UBE2Z (Ubiquitin-conjugating enzyme E2 Z), Bos taurus

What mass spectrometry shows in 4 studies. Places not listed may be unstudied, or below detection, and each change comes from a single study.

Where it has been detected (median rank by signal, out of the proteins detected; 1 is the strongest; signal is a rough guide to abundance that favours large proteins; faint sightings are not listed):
- submandibular gland [rank 1000 of 3100 (1 study)]
- granulosa cells [rank 1400 of 4100 (1 study)]
- kidney [rank 2600 of 5200 (1 study)]
- anterior pituitary [rank 2600 of 3800 (1 study)]